**E1 ubiquitin-activating enzyme (OsJ_34931) in Oryza sativa**

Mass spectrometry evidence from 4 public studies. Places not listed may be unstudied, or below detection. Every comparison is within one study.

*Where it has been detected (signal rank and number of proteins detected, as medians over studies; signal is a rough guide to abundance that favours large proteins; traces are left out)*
• cultured cells: rank 130 of 1900 (1 study)
• leaf: rank 1100 of 7700 (2 studies, 1000 to 1200)
• seed: rank 1200 of 6000 (1 study)

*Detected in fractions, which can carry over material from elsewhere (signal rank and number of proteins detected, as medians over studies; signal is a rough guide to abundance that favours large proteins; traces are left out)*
• mature grain, starch granules: rank 270 of 1200 (1 study)